Rpl10 (Large ribosomal subunit protein uL16) in Rattus norvegicus

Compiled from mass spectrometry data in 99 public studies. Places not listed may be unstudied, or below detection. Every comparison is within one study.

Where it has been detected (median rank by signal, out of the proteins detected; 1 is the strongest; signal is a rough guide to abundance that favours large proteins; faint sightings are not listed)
- INS-1 cells; #160 of 5000 (1 study)
- oligodendrocyte precursor cells; #150 of 3400 (1 study)
- cultured neuronal cells; #260 of 6300 (1 study)
- glomerulus; #260 of 6200 (1 study)
- spleen; #180 of 2600 (1 study)
- INS-1E cells; #340 of 6300 (2 studies, 330 to 350)
- biotube graft; #180 of 1600 (1 study)
- kidney tubules; #340 of 5900 (1 study)
- thymus; #300 of 3800 (1 study)
- lung; #400 of 5100 (3 studies, 310 to 900)
- submandibular gland; #390 of 4700 (1 study)
- testis; #330 of 2900 (3 studies, 260 to 400)
- INS-1 832/13 cells; #380 of 3200 (1 study)
- PC12 cells; #410 of 3600 (3 studies, 170 to 450)
- skeletal muscle; #350 of 2600 (2 studies, 340 to 360)
- blood; #260 of 1400 (1 study)
- liver microtissues; #210 of 880 (1 study)
- cortical neurons; #490 of 4700 (1 study)
- kidney; #460 of 4000 (4 studies, 370 to 600)
- trigeminal ganglion; #530 of 4800 (1 study)
- liver; #450 of 3300 (10 studies, middle half 330 to 550)
- primary hepatocytes; #360 of 2200 (1 study)
- cardiomyocytes; #480 of 3500 (4 studies, 460 to 760)
- ovary; #400 of 2400 (1 study)
- RCS cells; #490 of 3400 (1 study)
- cardiac fibroblasts; #470 of 2800 (1 study)
- NR8383 cells; #550 of 3700 (2 studies, 380 to 710)
- astrocytes; #430 of 2200 (2 studies, 300 to 550)
- bone marrow mesenchymal stromal cells; #880 of 7300 (1 study)
- heart ventricle; #490 of 2100 (1 study)
- C6 cells; #350 of 1100 (2 studies, 340 to 350)
- muscle; #420 of 1400 (1 study)
- prostate; #690 of 3900 (1 study)
- right atrium; #850 of 5700 (1 study)
- cardiomyocyte-neuron co-culture; #570 of 2500 (1 study)
- left atrium; #860 of 5600 (1 study)
- left ventricle; #850 of 5400 (1 study)
- brain; #670 of 3000 (6 studies, 540 to 1200)
- colon; #530 of 1800 (1 study)
- heart left ventricle; #720 of 3300 (4 studies, 570 to 1200)
- right ventricle; #740 of 3200 (2 studies, 670 to 810)
- periodontal ligament; #350 of 600 (1 study)
- hippocampus; #940 of 4400 (9 studies, middle half 780 to 1400)
- cerebral cortex; #910 of 3900 (1 study)
- skin; #440 of 780 (1 study)
- heart; #870 of 3100 (12 studies, middle half 620 to 960)
- neocortex; #950 of 3300 (1 study)
- heart primordium; #1500 of 7200 (1 study)
- atrial cardiomyocytes; #1100 of 4400 (1 study)
- lateral septum; #1100 of 3800 (1 study)
- ependymal cells; #590 of 1100 (1 study)
- NR8383 macrophages; #680 of 1300 (1 study)
- medial amygdala; #1300 of 4500 (1 study)
- cerebellum molecular layer; #1400 of 5100 (1 study)
- frontal cortex; #1500 of 5800 (2 studies, 1100 to 1900)
- spinal cord; #1400 of 4900 (3 studies, 1000 to 3200)
- spinal dorsal horn; #830 of 1700 (1 study)
- neurointermediate lobe of pituitary; #1900 of 7400 (2 studies, 1800 to 2000)
- cerebellar white matter; #1700 of 4900 (1 study)
- primitive heart tube; #2300 of 7100 (1 study)
- medial prefrontal cortex; #2000 of 4500 (1 study)
- nucleus accumbens; #2400 of 5900 (2 studies, 990 to 3900)

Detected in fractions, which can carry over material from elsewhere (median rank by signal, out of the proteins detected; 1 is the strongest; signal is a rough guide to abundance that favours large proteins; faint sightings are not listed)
- INS-1E cells, nucleus; #280 of 9300 (1 study)
- INS-1E cells, membranes; #280 of 9300 (1 study)
- L6 myoblasts, membranes; #430 of 6200 (1 study)
- brain, synaptic vesicles; #390 of 3200 (1 study)
- INS-1E cells, cytoplasm; #720 of 6800 (1 study)
- spermatids, manchette; #390 of 1700 (1 study)
- cultured neurons, membranes; #520 of 2300 (1 study)
- PC12 cells, culture medium; #530 of 1900 (1 study)
- cultured neuronal cells, culture medium; #700 of 2900 (1 study)

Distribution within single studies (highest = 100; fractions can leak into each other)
- liver 100, spleen 63, testis 47, kidney 47, down to brain 28
- fractions of INS-1E cells: nucleus 100, membranes 57, whole 48, cytoplasm 29

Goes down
- TNBS-induced ulcerative colitis vs untreated control [colon tissue of rats]: 3.4× (n=3)

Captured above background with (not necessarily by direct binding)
- PDE3A1-mCherry pull-down vs mCherry alone [RFP-Trap pull-downs from neonatal rat ventricular myocytes]: 2.5× (n=3)
- Cypher-BioID2 pull-down vs BioID2 alone [streptavidin pull-downs of biotinylated proteins from neonatal rat ventricular cardiomyocytes expressing BioID2]: 3.6× (n=3)

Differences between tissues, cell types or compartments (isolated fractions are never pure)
- cytoplasm vs total lysate [Rattus norvegicus INS-1E cells]: 2.2× lower (n=3)
- nucleus vs total lysate [Rattus norvegicus INS-1E cells]: 2× higher (n=3)
- liver vs brain [Rattus norvegicus]: 3.4× higher (n=8, technical repeats)
- lung vs kidney [Rattus norvegicus]: 1.5× lower (n=4)
- skeletal muscle vs liver, both fresh frozen [Rattus norvegicus]: 2.4× lower (n=4)
- testis vs liver, both fresh frozen [Rattus norvegicus]: 2× lower (n=4)